Aminopyrimidine aminohydrolase (tenA) in Staphylococcus aureus

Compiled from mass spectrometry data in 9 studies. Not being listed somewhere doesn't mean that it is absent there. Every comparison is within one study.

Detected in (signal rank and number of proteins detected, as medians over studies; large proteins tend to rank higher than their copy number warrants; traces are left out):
cultured cells: no. 850 of 1700 (6 studies, 510 to 1300)

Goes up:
Staphylococcus aureus NCTC8325 cultures in Mueller-Hinton broth; stationary phase vs exponential phase: 3-fold (n=4)
ciprofloxacin-resistant Staphylococcus aureus (strain NCTC 8325 background) vs ciprofloxacin-sensitive Staphylococcus aureus (strain NCTC 8325 background); ciprofloxacin-resistant vs ciprofloxacin-sensitive strain, both in TSB medium: 2-fold (n=3)
cells of Staphylococcus aureus USA300 LAC grown in TSB; 6 h vs 3 h of growth: 5.9-fold (n=4)
cells of Staphylococcus aureus USA300 LAC grown in TSB; 16 h vs 3 h of growth: 6.1-fold (n=4)
secreted proteins from Staphylococcus aureus USA300 LAC cultures grown in TSB; 16 h vs 3 h of growth: quantified only in 16 h (n=4)
Staphylococcus aureus JE2 (MRSA) cultures grown on agar; growth on bovine serum vs growth on BHI: 400-fold (n=5)

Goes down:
ciprofloxacin-resistant Staphylococcus aureus (strain NCTC 8325 background); A549 cell infection environment vs TSB medium: 2.6-fold (n=3)
Staphylococcus aureus USA300 JE2 strains grown in Mueller-Hinton broth; monensin-resistant mutant 3 vs susceptible parent strain: 1.6-fold (n=2)
Staphylococcus aureus USA300 JE2 strains grown in Mueller-Hinton broth; monensin-resistant mutant 4 vs susceptible parent strain: 1.7-fold (n=2)
Staphylococcus aureus USA300 Lac (JE2) cells; 6 µM L15 (5 h) vs DMSO: 2.1-fold (n=4)
Staphylococcus aureus JE2 (MRSA) cultures grown on agar; growth in milk vs growth on bovine serum: 180-fold (n=5)

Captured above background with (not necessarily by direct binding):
Staphylococcus aureus USA300 Lac (JE2) cells, UV-irradiated, biotin-clicked and streptavidin-enriched; 3 µM L15 probe vs DMSO: 16-fold (n=4)
Staphylococcus aureus USA300 Lac (JE2) cells, UV-irradiated, biotin-clicked and streptavidin-enriched; 6 µM L15 probe vs DMSO: 20-fold (n=4)